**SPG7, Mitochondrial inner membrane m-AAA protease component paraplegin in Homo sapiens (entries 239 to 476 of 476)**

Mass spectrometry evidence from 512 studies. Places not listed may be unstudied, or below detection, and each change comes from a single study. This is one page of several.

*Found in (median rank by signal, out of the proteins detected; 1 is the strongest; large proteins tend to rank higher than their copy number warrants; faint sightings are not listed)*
• iPSC-derived astrocytes  rank 3600 of 6800 (3 studies, 1900 to 4600)
• SNU-C5 cells  rank 3900 of 8000 (1 study)
• Huh7 cells  rank 3800 of 7400 (9 studies, middle half 3200 to 4100)
• THP-1 cells  rank 3600 of 6600 (2 studies, 2200 to 4900)
• gastric cancer cell lines  rank 3800 of 7500 (1 study)
• Panc 10.05 cells  rank 3200 of 5500 (1 study)
• temporal artery  rank 2800 of 4200 (1 study)
• DKFZ-BT66 cells  rank 3300 of 5700 (1 study)
• T-ALL cells  rank 3800 of 7500 (1 study)
• HLE-B3 cells  rank 3000 of 4600 (1 study)
• 22Rv1 cells  rank 3500 of 6200 (2 studies)
• BE(2)-C cells  rank 3800 of 7400 (1 study)
• ARPE-19 cells  rank 3600 of 6600 (2 studies, 3300 to 3900)
• HPNE cells  rank 3100 of 4900 (1 study)
• acute myeloid leukemia cells  rank 2900 of 4300 (1 study)
• bile duct  rank 3000 of 4600 (1 study)
• KM12 cells  rank 3300 of 5500 (2 studies, 2600 to 4000)
• HEK293 cells  rank 3800 of 7200 (15 studies, middle half 3000 to 4500)
• U-87 MG cells  rank 3900 of 7400 (3 studies, 1500 to 4200)
• enteroids  rank 3600 of 6300 (1 study)
• peripheral blood AML blasts  rank 3400 of 5500 (1 study)
• CD4+CCR6+ T cells  rank 3200 of 5000 (1 study)
• LGG275 astrocytoma cells  rank 3300 of 5300 (1 study)
• pancreatic tumor  rank 4100 of 8200 (2 studies, 3700 to 4500)
• iPSC-derived endothelial cells  rank 3700 of 6700 (1 study)
• leukemic stem/progenitor cells  rank 4000 of 7800 (1 study)
• granulosa cells  rank 3100 of 4600 (1 study)
• mobilized peripheral blood CD34+ cells  rank 4200 of 8300 (1 study)
• iPSC-derived retinal pigment epithelium  rank 4000 of 7600 (1 study)
• A549 cells  rank 3900 of 7100 (18 studies, middle half 2800 to 4100)
• hTERT RPE-1 cells  rank 3900 of 7100 (1 study)
• anterior lens capsule  rank 3400 of 5500 (1 study)
• MCF7 and T47D cells  rank 4000 of 7400 (1 study)
• HAP1 cells  rank 3900 of 7100 (8 studies, middle half 2600 to 4900)
• fibroblasts  rank 3900 of 7200 (2 studies, 2800 to 5100)
• iPSC-derived microglia  rank 3800 of 6700 (2 studies, 3700 to 3900)
• exocrine pancreas  rank 3800 of 6700 (1 study)
• HT-29 cells  rank 4300 of 8300 (4 studies, 2900 to 5100)
• colorectal cancer organoids  rank 3800 of 6300 (2 studies, 3200 to 4300)
• VL-17A cells  rank 3700 of 6100 (1 study)
• SKOV3-IP1 cells  rank 3800 of 6300 (1 study)
• OE33 cells  rank 3500 of 5500 (1 study)
• HFFF-TERT fibroblasts (Homo sapiens with Human betaherpesvirus 5)  rank 4200 of 7800 (1 study)
• DKFZ-BT40 cells  rank 3600 of 5600 (1 study)
• dentate gyrus  rank 3300 of 4900 (1 study)
• HCT116 cells  rank 4100 of 7400 (11 studies, middle half 3500 to 4900)
• brain  rank 3400 of 5100 (3 studies, 1800 to 3700)
• differentiated neural progenitor cells  rank 3700 of 5900 (1 study)
• MDA-MB-231 cells  rank 4100 of 7300 (8 studies, middle half 3900 to 4300)
• colon mucosa  rank 3400 of 4900 (1 study)
• pericytes  rank 3900 of 6500 (1 study)
• CD34+ hematopoietic stem/progenitor cells  rank 4000 of 7000 (1 study)
• AML blasts  rank 3400 of 5000 (1 study)
• pancreatic cancer cells  rank 3800 of 6300 (3 studies, 1700 to 3900)
• intestinal epithelial cell monolayers  rank 3600 of 5500 (1 study)
• lentoid bodies  rank 4500 of 8700 (1 study)
• Huh7 cells (Homo sapiens with Severe acute respiratory syndrome coronavirus 2)  rank 4200 of 7600 (1 study)
• patient-derived tumoroids  rank 3900 of 6600 (1 study)
• organotypic epidermis  rank 4000 of 6700 (1 study)
• EBC-1 cells  rank 4100 of 7100 (1 study)
• cancer cell lines  rank 4000 of 6600 (1 study)
• HFF-1 cells (Homo sapiens with Human betaherpesvirus 5)  rank 3500 of 5100 (1 study)
• MV4-11 cells  rank 4100 of 7000 (4 studies, 1600 to 4300)
• OPM-2 cells  rank 4400 of 8100 (1 study)
• LS174T cells  rank 3800 of 6000 (1 study)
• pancreatic neuroendocrine neoplasm  rank 4100 of 7000 (1 study)
• HEK293T cells  rank 4300 of 7600 (13 studies, middle half 2900 to 4500)
• PC-3 cells  rank 3600 of 5200 (3 studies, 2100 to 4200)
• 293T cells  rank 4300 of 7600 (1 study)
• SW480 cells  rank 4400 of 7900 (5 studies, 3500 to 5400)
• HFFF-TERT fibroblasts (Homo sapiens with human cytomegalovirus)  rank 4200 of 7300 (1 study)
• transplanted colon organoids  rank 4100 of 6700 (1 study)
• KM12SM cells  rank 4100 of 6700 (1 study)
• H1299 cells  rank 4300 of 7500 (2 studies, 3800 to 4900)
• pluripotent stem cells  rank 3700 of 5600 (1 study)
• pericytes (Homo sapiens with Severe acute respiratory syndrome coronavirus 2)  rank 4000 of 6500 (1 study)
• 293T cells (Homo sapiens with Severe acute respiratory syndrome coronavirus 2)  rank 4400 of 7600 (1 study)
• blood outgrowth endothelial cells  rank 4600 of 8300 (1 study)
• T24 cells  rank 4400 of 7700 (2 studies, 4000 to 4800)
• cardiac endothelial cells  rank 4600 of 8400 (1 study)
• lung endothelial cells  rank 4600 of 8500 (1 study)
• choroid plexus organoids  rank 4000 of 6300 (1 study)
• aortic endothelial cells  rank 4700 of 8600 (1 study)
• NCI-H2030 cells  rank 3800 of 5600 (2 studies, 3400 to 4200)
• prostate cancer cells  rank 4600 of 8400 (2 studies, 4600 to 4700)
• K029A cells  rank 4100 of 6600 (1 study)
• liver metastasis  rank 4300 of 7000 (1 study)
• pericytes (Homo sapiens with Human immunodeficiency virus 1 with Severe acute respiratory syndrome coronavirus 2)  rank 4100 of 6500 (1 study)
• SW1990 cells  rank 4300 of 7000 (1 study)
• memory T cells  rank 3800 of 5500 (1 study)
• cancer-associated fibroblasts  rank 4200 of 6700 (2 studies, 4100 to 4300)
• H441 cells  rank 4500 of 7700 (2 studies, 4400 to 4600)
• neural stem cells  rank 4700 of 8400 (2 studies, 4000 to 5400)
• kidney endothelial cells  rank 4700 of 8500 (1 study)
• ovarian tumor  rank 4400 of 7300 (3 studies, 2400 to 5200)
• medulloblastoma  rank 4500 of 7700 (2 studies, 4300 to 4800)
• brain endothelial cells  rank 4800 of 8500 (1 study)
• OECM-1 cells  rank 4200 of 6700 (1 study)
• KM12C cells  rank 4300 of 6800 (1 study)
• liver endothelial cells  rank 4800 of 8400 (1 study)
• HT-1080 cells  rank 4800 of 8500 (2 studies, 4300 to 5300)
• hepatic stellate cells  rank 4200 of 6400 (1 study)
• Ishikawa cells  rank 4300 of 6800 (1 study)
• BT-549 cells  rank 4400 of 7000 (1 study)
• HUVEC  rank 4800 of 8500 (3 studies, 4100 to 5600)
• T47D cells  rank 4000 of 5900 (3 studies, 1400 to 4500)
• peripheral blood leukemia cells  rank 3900 of 5600 (3 studies, 3400 to 4000)
• cholangiocytes  rank 4500 of 7500 (1 study)
• jejunal enteroids  rank 4300 of 6700 (1 study)
• SEM cells  rank 4700 of 8100 (1 study)
• lung  rank 5200 of 9800 (2 studies, 5200 to 5300)
• PANC-1 cells  rank 4600 of 7500 (4 studies, 2800 to 5600)
• OVCAR-3 cells  rank 4900 of 8700 (2 studies, 4200 to 5600)
• OVCAR-8 cells  rank 4300 of 6600 (1 study)
• COR-L24 cells  rank 4900 of 8500 (1 study)
• microglia  rank 4500 of 7200 (1 study)
• SH-SY5Y cells  rank 5100 of 9000 (6 studies, 3300 to 5700)
• SK-MEL-28 cells  rank 5600 of 11000 (1 study)
• medulloblastoma tumor  rank 4900 of 8300 (1 study)
• thoracic aorta  rank 4400 of 6800 (1 study)
• lung adenocarcinoma cells  rank 4500 of 7100 (2 studies, 3900 to 5200)
• HaCaT cells  rank 4900 of 8400 (3 studies, 3200 to 5100)
• colon organoids  rank 4700 of 7500 (1 study)
• iPSC-derived dopaminergic neurons  rank 5100 of 8800 (1 study)
• U1 cells (Homo sapiens with Human immunodeficiency virus 1)  rank 4400 of 6400 (1 study)
• Huh7 cells (Homo sapiens with SARS coronavirus)  rank 4400 of 6500 (1 study)
• brain microvascular endothelial cells  rank 4400 of 6500 (2 studies, 3500 to 5300)
• DAOY cells  rank 4600 of 7000 (1 study)
• MEG-01 cells  rank 4700 of 7300 (2 studies, 4500 to 5000)
• Hep3B2.1-7 cells  rank 4500 of 6600 (1 study)
• liver sinusoidal endothelial cells  rank 4600 of 6800 (1 study)
• A673 cells  rank 4400 of 6300 (1 study)
• LPS141 cells  rank 4600 of 6600 (1 study)
• endothelial colony forming cells  rank 5100 of 8300 (1 study)
• A-498 cells  rank 4900 of 7400 (1 study)
• Jurkat cells  rank 5200 of 8400 (3 studies, 4300 to 5800)
• HMC3 cells  rank 5200 of 8200 (1 study)
• trophectoderm-like cells  rank 5300 of 8600 (1 study)
• Mast97 cells  rank 5400 of 8700 (1 study)
• skin organoid epidermis  rank 4800 of 7100 (1 study)
• OV81.2 cells  rank 4900 of 7200 (1 study)
• HEK293 Flp-In cells  rank 5400 of 8400 (1 study)
• SK-N-BE(2) cells  rank 5100 of 7600 (1 study)
• MAST109 cells  rank 5500 of 8700 (1 study)
• HMy2.C1R cells  rank 5200 of 7700 (1 study)
• KCNR cells  rank 5500 of 8700 (1 study)
• NCI-H1975 cells  rank 5300 of 7900 (1 study)
• SW1463 cells  rank 5700 of 8600 (1 study)

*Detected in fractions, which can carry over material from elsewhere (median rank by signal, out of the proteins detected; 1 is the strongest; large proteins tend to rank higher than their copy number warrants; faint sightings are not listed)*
• L363 cells, cell surface  rank 380 of 3000 (1 study)
• ARH-77 cells, cell surface  rank 380 of 2500 (1 study)
• HCT116 cells, mitochondria  rank 430 of 2700 (1 study)
• BEL-1 cells, cell surface  rank 410 of 2300 (1 study)
• RS4;11 cells, cell surface  rank 480 of 2600 (1 study)
• cerebral cortex, synaptoneurosomes  rank 720 of 5400 (1 study)
• EBV B lymphoblastoid cells, cell surface  rank 510 of 2700 (1 study)
• K562 cells, mitochondria  rank 610 of 3100 (1 study)
• BV-173 cells, cell surface  rank 550 of 2500 (1 study)
• SUP-B15 cells, cell surface  rank 650 of 2300 (1 study)
• TOM-1 cells, cell surface  rank 660 of 2300 (1 study)
• liver, microsomes  rank 1100 of 3800 (1 study)
• RPE1 cells, chromatin  rank 1200 of 4600 (1 study)

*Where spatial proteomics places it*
• mitochondrion  U2OS cells, NCI-H1568 cells, NCI-H1975 cells, NCI-H2009 cells, NCI-H727 cells, Flp-In 293 cells, MRC-5 cells, fibroblasts, liver, HEK293 cells, SGBS adipocytes, THP-1 cells, A549 cells

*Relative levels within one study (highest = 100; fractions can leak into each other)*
• HCC2157 cells 100, MDA-MB-453 cells 78, MDA-MB-468 cells 70, SUM185PE cells 69, down to HCC1599 cells 48
• hepatocytes 100, Kupffer cells 15, hepatic stellate cells 15, liver sinusoidal endothelial cells 14
• Kasumi-1 cells 100, MV4-11 cells 96, SKM-1 cells 95, OCI-AML3 cells 93, down to SD-1 cells 46
• KYSE-270 cells 100, TT cells 87, SU.86.86 cells 73, COR-L24 cells 33
• HepG2 cells 100, HuH-1 cells 57, SNU-182 cells 48, HuH-6 cells 47, down to SNU-387 cells 11
• MIA PaCa-2 cells 100, AsPC-1 cells 63, Panc 10.05 cells 45, PANC-1 cells 28, down to HPAC cells 15
• HepG2 cells 100, HuH-1 cells 57, SNU-182 cells 48, Huh-6 cells 47, down to SNU-387 cells 11
• fractions of MDA-MB-231 cells: motile vesicles 100, blebbisomes 58, large extracellular vesicles 45, small extracellular vesicles 5

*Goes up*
• 6 Gy irradiation (48 h) vs untreated, in PBRM1 knockout cells, in human 1BR3-hTERT immortalized fibroblasts: 1.3x (n=2)
• adipogenic differentiation (14 days) vs undifferentiated, in human bone marrow-derived mesenchymal stromal cells expanded in culture: quantified only in Adipocytes (n=5)
• cortical organoids (BrainPhys medium) vs undifferentiated iPSCs, in 10-week cortical organoids differentiated from human induced pluripotent stem cells vs human induced pluripotent stem cells (UCLiOO017-A-1 line): 2.2x (n=3)
• rosiglitazone vs solvent control, in adipocytes differentiated in culture from stromal vascular fraction cells of human subcutaneous adipose tissue: 3.4x (n=7)
• gefitinib-resistant HCC827/GR vs parental HCC827, in human HCC827 lung adenocarcinoma cells: 2.1x (n=3)
• doxycycline-induced wild-type SPG7 vs uninduced (DMSO), in human HEK cells with inducible His-tagged SPG7: 34x (n=5)
• doxycycline-induced SPG7 E409Q vs uninduced (DMSO), in human HEK cells with inducible His-tagged SPG7: 55x (n=5)
• Ngn2-induced neurons (18 days) vs hiPSCs, in human hiPSC-derived Ngn2-induced neurons vs human hiPSCs: 1.6x (n=2)
• day 7 of neuronal induction vs undifferentiated iPSCs, in human iPSC-derived cells carrying doxycycline-inducible NGN2, cultured feeder-free: 1.5x (n=3)
• day 14 of neuronal induction vs undifferentiated iPSCs, in human iPSC-derived cells carrying doxycycline-inducible NGN2, cultured feeder-free: 1.6x (n=3)
• day 60 vs day 5 of maturation, wild type, in human iPSC-derived cardiomyocytes: 8.8x (n=3)
• day 60 vs day 5 of maturation, cTnC D65A mutant, in human iPSC-derived cardiomyocytes: 4.9x (n=3)
• day 5 vs day 3 of doxycycline-induced NGN3 differentiation, in human NGN3-inducible iPSC-derived neurons (NGN3m line) differentiated in culture: 2.5x (n=3)
• day 11 of differentiation vs day 0 iPSCs, in human Ff-I01 iPSCs differentiated into hepatocyte-like cells in 2D culture: 1.5x (n=3)
• day 13 of differentiation vs day 0 iPSCs, in human Ff-I01 iPSCs differentiated into hepatocyte-like cells in 2D culture: 2x (n=3)
• day 17 of differentiation vs day 0 iPSCs, in human Ff-I01 iPSCs differentiated into hepatocyte-like cells in 2D culture: 2.3x (n=2)
• day 21 of differentiation vs day 0 iPSCs, in human Ff-I01 iPSCs differentiated into hepatocyte-like cells in 2D culture: 1.7x (n=3)
• apical-out suspension culture vs Matrigel culture, both in differentiation medium for 6 days, in human jejunal enteroids derived from adult stem cells: 2.2x (n=4)
• PMA vs untreated, in SNORD98-inactivated cells, in human K562 cells with SNORD98 gene inactivated: 1.7x (n=4)
• differentiation day 3 (72 h) vs proliferating myoblasts (day -1), in immortalized human KM155C25 skeletal muscle satellite cells: 1.3x (n=3)
• differentiation day 4 (96 h) vs proliferating myoblasts (day -1), in immortalized human KM155C25 skeletal muscle satellite cells: 1.4x (n=3)
• palbociclib (7 days) vs DMSO, in serum-containing medium, in human MDA-MB-231 breast cancer cells: 1.8x (n=2)
• palbociclib (7 days) vs DMSO, serum-free medium for the last 24 h, in human MDA-MB-231 breast cancer cells: 1.7x (n=3)
• day 10 vs day 1 of differentiation, with IGF1, in primary human myotubes differentiated in culture from skeletal muscle myoblasts in serum-free medium: 1.8x (n=4)
• FT671 vs DMSO, undifferentiated, in human SH-SY5Y neuroblastoma cells: 1.7x (n=3)
• differentiation for 10 days vs undifferentiated, wild type, in human SH-SY5Y neuroblastoma cells: 1.5x (n=3)
• SW620 vs SW480 cells, in human SW620 colorectal adenocarcinoma cells vs human SW480 colorectal adenocarcinoma cells: 1.6x (n=3)
• PMA-differentiated M0 macrophages vs undifferentiated THP-1 monocytes, in PMA-differentiated human THP-1 macrophages vs human THP-1 cells: 2.6x (n=3)
• 1 mM glyoxal (48 h) vs untreated, in primary human umbilical vein endothelial cells (HUVEC): 2.4x (n=4)

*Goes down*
• BRAF-inhibitor-resistant A375R vs parental A375, both DMSO-treated, in BRAF-inhibitor-resistant human A375R melanoma cells selected with PLX4032 vs human A375 melanoma cells: 2.9x (n=4)
• EBV infection (2 days) vs uninfected, in primary B cells isolated from human peripheral blood and cultured: 1.6x (n=3)
• EBV infection (4 days) vs uninfected, in primary B cells isolated from human peripheral blood and cultured: 2x (n=3)
• EBV infection (7 days) vs uninfected, in primary B cells isolated from human peripheral blood and cultured: 2x (n=3)
• EBV infection (14 days) vs uninfected, in primary B cells isolated from human peripheral blood and cultured: 1.7x (n=3)
• triple-negative breast tumor vs matched adjacent non-tumor tissue, in surgically resected breast tissue from patients with triple-negative breast cancer: 1.6x (n=9)
• day 43 vs day 0 of differentiation, in human cerebral organoids derived from stem cells: 1.4x (n=4)
• day 70 vs day 0 of differentiation, in human cerebral organoids derived from stem cells: 1.6x (n=4)
• day 120 vs day 0 of differentiation, in human cerebral organoids derived from stem cells: 1.6x (n=4)
• 5 µM FRB44 vs untreated, in patient-derived GNS166 glioma stem cells cultured as adherent neural stem cell cultures: 1.7x (n=4)
• BRG1 knockout after 8 months vs early time point, in human HCT116 colorectal cancer cells: 1.5x (n=2)
• day 11 vs day 7 of culture, in human hematopoietic stem cells cultured ex vivo: 2.3x (n=4)
• day 8 vs day 0 of neuronal differentiation, in H9 human embryonic stem cells differentiating into induced neurons by NGN2 induction: 1.4x (n=2)
• day 12 vs day 0 of neuronal differentiation, in H9 human embryonic stem cells differentiating into induced neurons by NGN2 induction: 1.4x (n=2)
• day 3 vs day 0 of doxycycline-induced NGN3 differentiation, in human NGN3-inducible iPSC-derived neurons (NGN3m line) differentiated in culture: 2.2x (n=3)
• imatinib-resistant ImR vs parental K562, both drug-free, in human K562 chronic myeloid leukemia cells and their imatinib-resistant derivative ImR: 1.7x (n=4)
• long-term estrogen-deprived (LTED) vs parental, both serum-starved and unstimulated, in human MCF7 breast cancer cells: 1.9x (n=3)
• long-term estrogen deprivation vs parental regular medium, in human MCF7 breast cancer cells: 1.5x (n=3)
• PC3 prostate cancer cells vs benign RWPE-1 cells, both in MEM, in human PC3 prostate cancer cells vs human RWPE-1 benign prostate epithelial cells: 1.8x (n=3)
• 32 °C vs 37 °C in CPSF6 knockdown cells, in human U-2 OS osteosarcoma cells: 1.6x (n=4)

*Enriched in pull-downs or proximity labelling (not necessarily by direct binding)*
• ARNTL pull-down vs IgG, enzalutamide-resistant 42D cells, in RIME pull-downs from human 42D enzalutamide-resistant prostate cancer cells: quantified only in ARNTL 42D (n=4)
• FLAG-SFXN4 pull-down vs control pull-down, in anti-FLAG pull-downs from human HEK293 cells: 6.8x (n=3)
• FLAG-TOM20 pull-down vs control pull-down, in anti-FLAG pull-downs of mitochondria from human HEK293 Flp-In T-REx cells: 4.3x (n=4)
• TOMM22-FLAG pull-down vs empty vector pull-down, in anti-FLAG pull-downs from mitochondria of human HEK293T cells: 3x (n=4)
• TOMM22-FLAG pull-down vs empty vector pull-down, both after tBu-PhoX crosslinking, in anti-FLAG pull-downs from mitochondria of human HEK293T cells: quantified only in TOMM22-FLAG crosslinked (n=5)
• AFG3L2-His pull-down vs cells without His-tagged bait, in anti-His pull-downs from human HEK293T Flp-In T-REx cells after DSP cross-linking and digitonin lysis: 29x (n=4)
• AFG3L2 E408Q-His pull-down vs cells without His-tagged bait, in anti-His pull-downs from human HEK293T Flp-In T-REx cells after DSP cross-linking and digitonin lysis: 26x (n=4)
• ARNTL pull-down vs IgG, cells in FBS, in RIME pull-downs from human LNCaP prostate cancer cells: quantified only in ARNTL FBS (n=4)
• ARNTL pull-down vs IgG, cells treated with enzalutamide for 48 h, in RIME pull-downs from human LNCaP prostate cancer cells: quantified only in ARNTL enzalutamide (n=4)

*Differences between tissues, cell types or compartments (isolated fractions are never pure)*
• membrane/organelle fraction vs cytosol, resting cells, in Homo sapiens CD4+ T cells: 3.1x higher (n=3)
• fibroblasts vs iPSCs, in Homo sapiens: 1.4x lower (n=3)
• foreskin fibroblasts vs H9 embryonic stem cells, in Homo sapiens: 1.3x lower (n=3)
• hepatic stellate cells vs hepatocytes, in Homo sapiens: 6.3x lower (n=3)
• HepG2 cells vs PH5CH hepatocytes, in Homo sapiens: 4.8x higher (n=3)
• HT-29 cells vs iPSCs, in Homo sapiens: 1.6x lower (n=3)
• 100,000 g pellet vs 10,000 g pellet, in extracellular vesicles from conditioned medium of human Jurkat cells: quantified only in 100K pellet (n=3)
• liver sinusoidal endothelial cells vs hepatocytes, in Homo sapiens: 6.8x lower (n=3)
• MoVes vs small EVs, in extracellular vesicles from human MDA-MB-231 breast cancer cells: 21x higher (n=3)
• RKO cells vs iPSCs, in Homo sapiens: 1.4x lower (n=3)